## NUP58 NUPL1 protein, Bos taurus

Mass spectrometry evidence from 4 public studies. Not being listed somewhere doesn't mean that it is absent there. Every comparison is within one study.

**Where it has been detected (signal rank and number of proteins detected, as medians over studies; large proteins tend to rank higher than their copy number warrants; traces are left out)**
• sperm [rank 920 of 2100 (2 studies, 730 to 1100)]
• MDBK cells [rank 1500 of 3100 (1 study)]
• MDBK cells (Bos taurus with Caprine alphaherpesvirus 1) [rank 1500 of 3100 (1 study)]
• kidney [rank 3400 of 5200 (1 study)]